== Haloferax volcanii ilvN, acetolactate synthase small subunit ==

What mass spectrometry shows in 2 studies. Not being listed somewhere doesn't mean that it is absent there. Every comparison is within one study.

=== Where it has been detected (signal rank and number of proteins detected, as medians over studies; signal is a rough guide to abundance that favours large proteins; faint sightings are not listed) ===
- cultured cells: rank 450 of 2200 (1 study)

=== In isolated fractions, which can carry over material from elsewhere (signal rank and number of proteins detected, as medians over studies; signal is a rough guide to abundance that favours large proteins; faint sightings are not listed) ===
- cultured cells, membranes: rank 350 of 2200 (1 study)
- cultured cells, soluble fraction: rank 470 of 2200 (1 study)